**Rattus norvegicus Gap junction protein (Gjb6)**

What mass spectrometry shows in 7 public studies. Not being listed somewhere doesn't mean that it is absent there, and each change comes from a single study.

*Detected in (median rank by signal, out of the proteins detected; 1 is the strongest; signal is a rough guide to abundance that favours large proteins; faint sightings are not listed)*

cerebellar white matter; #1200 of 4900 (1 study)
cerebellum molecular layer; #2300 of 5100 (1 study)
trigeminal ganglion; #2600 of 4800 (1 study)
spinal cord; #3500 of 6700 (2 studies, 3300 to 3800)
hippocampus; #3900 of 8000 (3 studies, 2000 to 6200)